== GST C-terminal domain-containing protein (EEF1E1), Chlorocebus sabaeus ==

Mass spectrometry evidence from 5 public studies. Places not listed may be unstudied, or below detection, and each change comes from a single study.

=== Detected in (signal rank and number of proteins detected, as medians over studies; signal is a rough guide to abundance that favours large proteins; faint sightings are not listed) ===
- COS-7 cells  rank 1000 of 7900 (1 study)
- Vero E6 cells (Chlorocebus sabaeus with Severe acute respiratory syndrome coronavirus 2)  rank 1300 of 4300 (4 studies, 990 to 3500)
- Vero E6 cells  rank 3900 of 6100 (1 study)